# Saccharomyces cerevisiae GTO1 Glutathione S-transferase omega-like 1

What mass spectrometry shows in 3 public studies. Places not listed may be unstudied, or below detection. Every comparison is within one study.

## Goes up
nitrogen limitation (C/N 30) vs carbon limitation — Saccharomyces cerevisiae chemostat cultures at dilution rate 0.2 per hour — 1.8× (n=2)
nitrogen limitation (C/N 50) vs carbon limitation — Saccharomyces cerevisiae chemostat cultures at dilution rate 0.2 per hour — 1.9× (n=2)

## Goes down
atg13 deletion vs wild type, both under nitrogen starvation — Saccharomyces cerevisiae W303-derived yeast cells — 2.3× (n=3)
atg13 pho81 double deletion vs wild type, both under nitrogen starvation — Saccharomyces cerevisiae W303-derived yeast cells — 2.8× (n=3)
oleate vs glucose as carbon source — whole cells of Saccharomyces cerevisiae strain BY4741 — quantified only in glucose (n=4)